**Pleckstrin homology-like domain family A member 1 (PHLDA1) in Homo sapiens**

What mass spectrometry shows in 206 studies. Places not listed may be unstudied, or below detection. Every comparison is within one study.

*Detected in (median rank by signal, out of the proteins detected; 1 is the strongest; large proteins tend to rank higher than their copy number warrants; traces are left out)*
A431 cells [rank 740 of 7900 (3 studies, 480 to 2000)]
HPAC cells [rank 1500 of 6100 (1 study)]
SCC-25 cells [rank 1200 of 3300 (1 study)]
colorectal cancer organoids [rank 1600 of 6400 (1 study)]
KM12SM cells [rank 1900 of 6700 (1 study)]
Panc 10.05 cells [rank 1800 of 5500 (1 study)]
HSC-6 cells [rank 1400 of 3200 (1 study)]
KM12C cells [rank 2000 of 6800 (1 study)]
MD55A3 cells [rank 2300 of 7700 (1 study)]
AsPC-1 cells [rank 1900 of 5300 (2 studies, 1200 to 2600)]
NCI-H292 cells [rank 2000 of 6000 (1 study)]
KM12L4a cells [rank 2000 of 5600 (1 study)]
HPAF-II cells [rank 1900 of 4900 (1 study)]
low-grade serous ovarian carcinoma cell lines [rank 2000 of 5500 (1 study)]
A431/CCKBR cells [rank 1600 of 3500 (1 study)]
LM2 cells [rank 2400 of 7400 (1 study)]
GAMG cells [rank 2300 of 6600 (1 study)]
Calu-3 cells (Homo sapiens with Severe acute respiratory syndrome coronavirus 2) [rank 2400 of 7400 (4 studies, 1400 to 3600)]
VL-17A cells [rank 2200 of 6100 (1 study)]
Calu-3 cells [rank 2600 of 7400 (2 studies, 2300 to 2800)]
HK-2 cells (Homo sapiens with Severe acute respiratory syndrome coronavirus 2) [rank 2000 of 4300 (1 study)]
SK-OV-3 cells [rank 1900 of 3900 (3 studies, 1300 to 3000)]
PANC-1 and stellate cell co-culture [rank 1400 of 2200 (1 study)]
Panc-1 cells [rank 2500 of 6600 (5 studies, 1300 to 3400)]
fibroblasts [rank 2500 of 6800 (1 study)]
RKO cells [rank 2500 of 6500 (2 studies, 2300 to 2700)]
foreskin fibroblasts [rank 2700 of 7200 (1 study)]
MDA-MB-231 cells [rank 2500 of 5900 (17 studies, middle half 2000 to 3200)]
BLM cells [rank 2900 of 7700 (1 study)]
mesenchymal stem cells [rank 2600 of 6300 (1 study)]
HFFF-TERT fibroblasts (Homo sapiens with human cytomegalovirus) [rank 2600 of 5800 (1 study)]
KM12 cells [rank 2500 of 5500 (2 studies, 2300 to 2700)]
OE33 cells [rank 2500 of 5500 (1 study)]
SNU-C5 cells (Homo sapiens with Escherichia coli) [rank 3300 of 9100 (1 study)]
SNU-C5 cells [rank 3100 of 8000 (1 study)]
THP-1 macrophages [rank 2400 of 4800 (3 studies, 1900 to 3200)]
HT-1080 cells [rank 2300 of 4200 (3 studies, 1800 to 4500)]
OKF6/TERT1 cells [rank 2300 of 4100 (1 study)]
THP-1 macrophages (Homo sapiens with Vaccinia virus) [rank 3000 of 7200 (1 study)]
SKOV3-IP1 cells [rank 2800 of 6300 (1 study)]
keratinocytes [rank 2300 of 4300 (1 study)]
articular chondrocytes [rank 3000 of 7200 (1 study)]
MDA-MB-231-LM2 cells [rank 2700 of 5600 (1 study)]
SW620 cells [rank 2900 of 6800 (3 studies, 2100 to 3100)]
GSC456 glioblastoma stem cells [rank 3000 of 7000 (1 study)]
Huh7 cells [rank 3300 of 8200 (5 studies, 18 to 6600)]
luminal progenitor cells [rank 2800 of 5800 (1 study)]
skin fibroblasts [rank 3100 of 7300 (2 studies, 2900 to 3400)]
A375 cells [rank 3000 of 6400 (8 studies, middle half 2300 to 3400)]
urothelial cells [rank 3300 of 7500 (1 study)]
HepG2 cells [rank 3300 of 7700 (8 studies, middle half 3100 to 4000)]
LS174T cells [rank 3000 of 6000 (1 study)]
melanoma cells [rank 3300 of 7400 (1 study)]
SK-MEL-2 cells [rank 3500 of 8000 (1 study)]
glioma stem cells [rank 3200 of 7000 (1 study)]
PSN1 cells [rank 3700 of 8900 (1 study)]
SNU-423 cells [rank 3200 of 6600 (1 study)]
urothelial cells (Homo sapiens with BK polyomavirus) [rank 3400 of 7500 (1 study)]
HCT116 cells [rank 3400 of 7400 (11 studies, middle half 3300 to 4100)]
Caco-2 cells [rank 3500 of 7400 (1 study)]
NCI-H1568 cells [rank 3400 of 7200 (1 study)]
143B cells [rank 2700 of 4500 (1 study)]
MRC-5 cells [rank 2400 of 3500 (1 study)]
dermal fibroblasts [rank 3200 of 6200 (2 studies, 2700 to 3800)]
Capan-2 cells [rank 2900 of 4900 (1 study)]
iPSC-derived astrocytes (Homo sapiens with JC polyomavirus) [rank 3600 of 7600 (1 study)]
K029A cells [rank 3300 of 6300 (1 study)]
Caco-2 cells (Homo sapiens with Severe acute respiratory syndrome coronavirus 2) [rank 3600 of 7400 (1 study)]
Hep3B2.1-7 cells [rank 3400 of 6600 (1 study)]
HT-29 cells [rank 3900 of 8300 (2 studies, 1900 to 5900)]
A549 cells (Homo sapiens with Influenza A virus) [rank 4100 of 8800 (2 studies, 3200 to 5000)]
embryonic stem cells [rank 4100 of 8900 (1 study)]
SW480 cells [rank 3600 of 6900 (7 studies, 2800 to 4900)]
MIA PaCa-2 cells [rank 3400 of 6100 (7 studies, 1200 to 5300)]
DLD-1 cells [rank 3400 of 6100 (2 studies, 1500 to 5400)]
TIG-3 cells [rank 3600 of 6700 (1 study)]
mammary epithelial and breast cancer cell lines [rank 2900 of 4300 (1 study)]
H441 cells [rank 3900 of 7700 (2 studies, 3200 to 4600)]
bone marrow mesenchymal stem cells [rank 3800 of 7100 (1 study)]
iPSC-derived neural cells [rank 4100 of 8300 (1 study)]
SUM159PT cells [rank 3700 of 6400 (1 study)]
SW1990 cells [rank 3900 of 7000 (1 study)]
A549-hACE2 cells (Homo sapiens with Severe acute respiratory syndrome coronavirus 2) [rank 3800 of 6700 (1 study)]
SK-MEL-147 cells [rank 4200 of 8000 (1 study)]
pancreatic cancer cells [rank 3900 of 7000 (2 studies, 3800 to 4000)]
LPS141 cells [rank 3900 of 6600 (1 study)]
LGG275 astrocytoma cells [rank 3500 of 5300 (1 study)]
NCI-H1975 cells [rank 4300 of 7900 (1 study)]
prostate cancer organoids [rank 4000 of 7100 (1 study)]
A549 cells [rank 4000 of 6900 (8 studies, middle half 3400 to 4200)]
pericytes [rank 3900 of 6500 (1 study)]
astrocytes (Homo sapiens with Severe acute respiratory syndrome coronavirus 2) [rank 3600 of 5600 (1 study)]
glioblastoma cells [rank 4500 of 8700 (2 studies, 3000 to 6000)]
giant cell tumor of bone cells [rank 4100 of 7000 (1 study)]
NCI-H2030 cells [rank 3800 of 6200 (1 study)]
LS180 cells [rank 5100 of 11000 (1 study)]
A549-hACE2 cells [rank 4000 of 6700 (1 study)]
Hs 578T cells [rank 3700 of 5800 (1 study)]
MAST109 cells [rank 4600 of 8700 (1 study)]
astrocytes (Homo sapiens with Human immunodeficiency virus 1 with Severe acute respiratory syndrome coronavirus 2) [rank 3700 of 5600 (1 study)]
pericytes (Homo sapiens with Human immunodeficiency virus 1 with Severe acute respiratory syndrome coronavirus 2) [rank 4000 of 6500 (1 study)]
MCF7 cells [rank 4100 of 6600 (2 studies, 3400 to 4700)]
Mast97 cells [rank 4700 of 8700 (1 study)]
cardiac organoids [rank 4100 of 6600 (1 study)]
DU145 cells [rank 3900 of 6000 (1 study)]
OVCAR-8 cells [rank 4100 of 6600 (1 study)]
embryoid bodies [rank 4900 of 9500 (1 study)]
IMR-90 cells [rank 4400 of 7500 (1 study)]
trophectoderm-like cells [rank 4700 of 8600 (1 study)]
pericytes (Homo sapiens with Severe acute respiratory syndrome coronavirus 2) [rank 4100 of 6500 (1 study)]
HFFF-TERT fibroblasts [rank 4300 of 6900 (2 studies, 3300 to 5300)]
T24 cells [rank 4600 of 7700 (2 studies, 2600 to 6500)]
1BR3-hTERT cells [rank 4500 of 7400 (1 study)]
kidney tubular epithelial cells [rank 5000 of 9200 (1 study)]
HaCaT cells (Homo sapiens with Human alphaherpesvirus 1) [rank 4200 of 6600 (1 study)]
MEL202 R625G-DEG cells [rank 4600 of 7900 (1 study)]
HCCLM3 cells [rank 4000 of 5800 (1 study)]
MFM223 and MDA-MB-231 cells [rank 4400 of 6900 (1 study)]
HFFF-TERT fibroblasts (Homo sapiens with Vaccinia virus) [rank 4400 of 6900 (2 studies, 3500 to 5300)]
BT-549 cells [rank 4500 of 7200 (2 studies, 4200 to 4800)]
PC-3 cells [rank 4700 of 7600 (3 studies, 3800 to 6300)]
colon organoids [rank 4600 of 7500 (1 study)]
renal proximal tubular epithelial cells [rank 4700 of 7500 (1 study)]
renal proximal tubular epithelial cells (Homo sapiens with BK polyomavirus) [rank 4800 of 7500 (1 study)]
WM239A cells [rank 4600 of 7200 (1 study)]
osteoblasts [rank 4700 of 7100 (1 study)]
MelJuSo cells [rank 4600 of 6700 (1 study)]
MDA-MB-468 cells [rank 5300 of 8800 (2 studies, 3400 to 7100)]
induced pluripotent stem cells [rank 4900 of 7200 (1 study)]
A-498 cells [rank 5000 of 7400 (1 study)]
HaCaT cells [rank 5300 of 8100 (2 studies, 4000 to 6600)]
BT-20 cells [rank 5300 of 8100 (1 study)]
gastric cancer cell lines [rank 5100 of 7500 (1 study)]
cardiac endothelial cells [rank 5600 of 8400 (1 study)]
LS1034 cells [rank 5500 of 7900 (1 study)]
blood outgrowth endothelial cells [rank 5700 of 8300 (1 study)]
iPSC-derived dopaminergic neurons [rank 6000 of 8800 (1 study)]
SK-MEL-28 cells [rank 6800 of 11000 (1 study)]
D283 Med cells [rank 6600 of 9600 (1 study)]
1321N1 cells [rank 7300 of 11000 (1 study)]

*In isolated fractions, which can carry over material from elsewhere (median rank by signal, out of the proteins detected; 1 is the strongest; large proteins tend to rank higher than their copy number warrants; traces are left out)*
DOK cells, migrasomes [rank 370 of 2300 (1 study)]
PANC-1 cells, extracellular vesicles [rank 670 of 2500 (1 study)]
HCT116 cells, membranes [rank 920 of 3800 (1 study)]

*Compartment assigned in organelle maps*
cytoplasm [MRC-5 cells, fibroblasts]
cytosol [NCI-H2009 cells]
plasma membrane (UniProt gives cytoplasm and cytoplasmic vesicle) [HFFF2 cells]

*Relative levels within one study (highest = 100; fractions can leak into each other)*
autonomic ganglia cancer cell lines 100, thyroid cancer cells 51, stomach cancer cell lines 38, esophagus cancer cell lines 34, down to haematopoietic and lymphoid cancer cell lines 3
BT-549 cells 100, HCC1954 cells 61, HCC1937 cells 44, HCC70 cells 33, down to SK-BR-3 cells 20
BT-20 cells 100, HCC38 cells 90, MCF7 cells 63, HCC1143 cells 59, down to HCC1419 cells 33
MDA-MB-231 cells 100, BT-549 cells 98, MDA-MB-468 cells 60, HCC1937 cells 59, down to MDA-MB-453 cells 20
foreskin fibroblasts 100, induced pluripotent stem cells 30, embryoid bodies 23
RKO cells 100, HT-29 cells 19, induced pluripotent stem cells 14
fractions of trophectoderm stem cells: extracellular vesicles 100
A431 cells 100, NCI-H2030 cells 10, BLM cells 9, LPS141 cells 7, down to MCF7 cells 2
AsPC-1 cells 100, HPAC cells 74, Panc 10.05 cells 57, MIA PaCa-2 cells 26, down to PANC-1 cells 10
fractions of MDA-MB-231 cells: small extracellular vesicles 100, motile vesicles 95, blebbisomes 38, large extracellular vesicles 27

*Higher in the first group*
human 1BR3-hTERT immortalized fibroblasts | 6 Gy irradiation (48 h) vs untreated, in PBRM1 knockout cells | 1.4× (n=2)
human A549 cells | PR8 wild-type influenza A virus infection vs mock | 2.1× (n=6)
human A549 cells | NS1 G184R vs NS1 G184 virus (dsRNA-binding mutant, F103/M106 background) | 1.7× (n=6)
extracellular vesicles isolated from human amniotic fluid | term vs second trimester gestation | 5.2× (n=6)
primary human brain astrocytes cultured from healthy cortical tissue | SARS-CoV-2 infection vs mock | 1.5× (n=3)
human Calu-3 cells | SARS-CoV-2 infection (24 h) vs mock | 1.3× (n=3)
human HCT116 colorectal cancer cells | BRG1 knockout after 8 months vs early time point | 1.5× (n=2)
human Hep3B hepatoma cells with endogenous PNPLA3 (HiBiT-tagged) | PNPLA3-I148M vs wild-type PNPLA3 | 1.4× (n=8)
human HFFF-TERT fibroblasts | MG132 (from 2 h after infection) vs no MG132, in vaccinia virus infection at 12 h | 1.4× (n=3)
human iPSC-derived cells carrying doxycycline-inducible NGN2, cultured feeder-free | day 7 of neuronal induction vs undifferentiated iPSCs | 2.5× (n=3)
human iPSC-derived cells carrying doxycycline-inducible NGN2, cultured feeder-free | day 14 of neuronal induction vs undifferentiated iPSCs | 1.6× (n=3)
human JMSU1 bladder cancer cells | erdafitinib-resistant vs parental | 2× (n=3)
chronically BRAF-inhibitor adapted human K029A melanoma cells | pitavastatin (24 h) vs DMSO, in LacZ-expressing cells | 1.3× (n=3)
early-stage non-small cell lung cancer tumours | squamous cell carcinoma vs adenocarcinoma | 1.4× (n=32)
human MCF-7 breast cancer cells | FGF2 (24 h) vs control | quantified only in FGF2 24 h (n=3)
human MCF7 breast cancer cells | long-term estrogen deprivation vs parental regular medium | 11× (n=3)
human MDA-MB-231 breast cancer cells | NEDD4 siRNA knockdown vs control siRNA | 1.4× (n=3)
human PC3 prostate cancer cells vs human RWPE-1 benign prostate epithelial cells | PC3 prostate cancer cells vs benign RWPE-1 cells, both in MEM | quantified only in PC3 (n=3)
human ReNcell neural stem cells differentiated into neurons | day 8 vs day 0 of neuronal induction, 2D culture | 1.7× (n=2)
human ReNcell neural stem cells differentiated into neurons | day 18 vs day 0 of neuronal induction, 2D culture | 1.8× (n=2)
human ReNcell neural stem cells differentiated into neurons | day 8 vs day 0 of neuronal induction, 3D culture | 1.6× (n=2)
human ReNcell neural stem cells differentiated into neurons | day 18 vs day 0 of neuronal induction, 3D culture | 1.9× (n=2)
human SH-SY5Y neuroblastoma cells | differentiated vs undifferentiated, wild type | 2.2× (n=3)
human SK-MEL-2 melanoma cells | CDS2 knockout vs control sgRNA | quantified only in SK-MEL-2 sgCDS2 (n=4)

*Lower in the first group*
human A375 melanoma cells | vemurafenib (24 h) vs untreated | 3.5× (n=3)
human A431 epidermoid carcinoma cells | gefitinib (24 h) vs untreated, both with control siRNA | 1.3× (n=3)
human A431 epidermoid carcinoma cells | gefitinib (48 h) vs untreated, both with control siRNA | 1.4× (n=3)
human A549 cells | NS1 G184R vs NS1 G184 virus (S103/I106 background) | 2× (n=6)
adrenal gland tissue from children | adrenocortical tumour vs normal adrenal tissue | 1.8× (n=32)
differentiated polarized monolayers of human ARPE-19 cells | LPS (24 h) vs untreated | 1.3× (n=3)
human clear cell renal cell carcinoma (ccRCC) cell line cells | STBD1 siRNA knockdown vs control siRNA | 1.8× (n=3)
goblet cells of human colon organoids grown in vitro vs stem cells of human colon organoids grown in vitro | goblet cells vs stem cells | 1.6× (n=3)
embryoid bodies differentiated from human H9 embryonic stem cells vs human H9 embryonic stem cells | embryoid body differentiation vs undifferentiated stem cells | 1.4× (n=3)
proliferative early-passage human IMR90 lung fibroblasts | DMAG-17 (3 days) vs untreated | 2.7× (n=3)
small extracellular vesicles from the supernatant of human iPSC-derived astrocytes | JC polyomavirus infection (day 21) vs mock infection | 1.9× (n=4)
human induced pluripotent stem cells differentiated into keratinocytes in culture | day 17 of differentiation vs day 0 | 2.2× (n=5)
human jejunal enteroids derived from adult stem cells | apical-out suspension culture vs Matrigel culture, both in differentiation medium for 6 days | quantified only in Matrigel enteroids (n=4)
primary human kidney proximal tubular epithelial cells (hTECs) expanded in culture | TGF-β for 48 h (samples labelled tgfb_1ug) vs untreated | 1.5× (n=3)
primary human kidney proximal tubular epithelial cells (hTECs) expanded in culture | TGF-β for 48 h (samples labelled tgfb_2ug) vs untreated | 1.6× (n=3)
immortalized human KM155C25 skeletal muscle satellite cells | differentiation day 1 (24 h) vs proliferating myoblasts (day -1) | 1.5× (n=3)
immortalized human KM155C25 skeletal muscle satellite cells | differentiation day 2 (48 h) vs proliferating myoblasts (day -1) | 1.9× (n=3)
immortalized human KM155C25 skeletal muscle satellite cells | differentiation day 3 (72 h) vs proliferating myoblasts (day -1) | 2.1× (n=3)
immortalized human KM155C25 skeletal muscle satellite cells | differentiation day 4 (96 h) vs proliferating myoblasts (day -1) | 1.7× (n=3)
human MDA-MB-231 breast cancer cells | palbociclib (7 days) vs DMSO, in serum-containing medium | 2× (n=2)
human MDA-MB-231 breast cancer cells | palbociclib (7 days) vs DMSO, serum-free medium for the last 24 h | 2× (n=3)
serum-free culture medium of human MDA-MB-231 breast cancer cells | palbociclib (7 days) vs DMSO | 1.8× (n=3)
human MDA-MB-231 breast cancer cells | CASP3 shRNA vs scrambled shRNA, 3 days after transduction | 1.3× (n=2)
human MiaPaCa-2 pancreatic cancer cells | WEHI-092 (10 µM, 24 h) vs DMSO | 1.9× (n=5)
human PANC-1 pancreatic carcinoma cells | vvDD-IL2 vaccinia virus infection vs mock | 1.4× (n=4)
human PANC-1 pancreatic cancer cells | RMC-7977 (24 h) vs DMSO | 1.9× (n=3)
human PANC-1 pancreatic cancer cells | RMC-7977 (168 h) vs DMSO | 1.7× (n=3)
human pancreatic ductal adenocarcinoma cells | sotorasib (3 days) vs DMSO | 1.6× (n=3)
primary human hepatocytes in culture | diclofenac (6 h) vs untreated | 1.9× (n=3)
primary human hepatocytes in culture | interleukin-6 plus diclofenac vs interleukin-6 alone (6 h) | 1.9× (n=3)
human RPE1 cells arrested in G1 with palbociclib | palbociclib alone (enlarged) vs palbociclib plus Torin1 for 6 days | 1.6× (n=3)
human RPE1 cells arrested in G1 with palbociclib | enlarged cells vs contact-inhibited cells, both in palbociclib for 6 days | 1.3× (n=3)
human SKOV3-IP1 ovarian cancer cells | 500 nM decitabine vs untreated | 5.1× (n=3)
PMA-differentiated human THP-1 macrophages | MVA infection (12 h) vs mock-infected (12 h) | 1.7× (n=2)
PMA-differentiated human THP-1 macrophages | MVA infection with cytosine arabinoside (12 h) vs mock-infected (12 h) | 1.7× (n=2)
human naive pluripotent stem cells differentiated in 2D culture toward trophectoderm | 2% DMSO vs N2B27 medium without DMSO | 2×
human U251 glioblastoma cells under continuous temozolomide treatment | temozolomide for 3 days vs untreated | 1.8× (n=5)
human U251 glioblastoma cells under continuous temozolomide treatment | temozolomide for 6 days vs untreated | 2.4× (n=5)
human U251 glioblastoma cells under continuous temozolomide treatment | temozolomide for 10 days vs untreated | 1.8× (n=5)
human U251 glioblastoma cells under continuous temozolomide treatment | temozolomide for 21 days vs untreated | 1.9× (n=5)
human U2OS cells | EL133 vs DMSO | 2.3× (n=4)
human U2OS cells | Bardoxolone vs DMSO | 4.1× (n=4)
human WI-38 fibroblast cells | aging vs control | 1.9×

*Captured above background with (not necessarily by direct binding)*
anti-p62 immunoprecipitates from human A549 cells vs IgG control immunoprecipitates from human A549 cells | p62 pull-down vs IgG control, untreated cells | 3.9× (n=4)
primary high-grade serous ovarian cancer cells derived from patient ascites and cultured ex vivo | 3D spheres enriched for cancer stem cells vs adherent 2D culture | 2.4× (n=10)
streptavidin pull-downs of biotinylated proteins from human RPE1 cells stably expressing mCherry-p62 | miniTurbo-mCherry-p62 proximity labelling vs mCherry-p62 without miniTurbo | 2.4× (n=4)
streptavidin pull-downs of biotinylated proteins from human U87-MG cells expressing doxycycline-induced MX2 constructs with TurboID | MX2-TurboID fusion vs TurboID released from MX2 (T2A control), both infected with HSV-1 | quantified only in MX2 HSV-1 (n=4)

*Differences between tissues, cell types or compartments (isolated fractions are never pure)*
washed milk fat globules from human breast milk | milk fat globule membrane fraction vs intact milk fat globules | 4.8× higher (n=12)
Homo sapiens | fibroblasts vs iPSCs | 3.3× higher (n=3)
sorted cells of the IDH1-mutant astrocytoma-derived line LGG275 after growth factor withdrawal | CD44-negative GLAST-negative oligodendrocyte-like cells vs CD44-positive GLAST-positive astrocyte-like cells | 2.8× higher (n=3)
Homo sapiens | RKO cells vs iPSCs | 7.2× higher (n=3)
human SW620 colorectal cancer cells | small extracellular vesicles vs cell lysate | quantified only in SW620 sEV (n=3)
human SW620 colorectal cancer cells | large extracellular vesicles vs cell lysate | quantified only in SW620 lEV (n=3)
Homo sapiens trophectoderm stem cells | extracellular vesicles vs whole cell lysate | quantified only in EVs (n=6)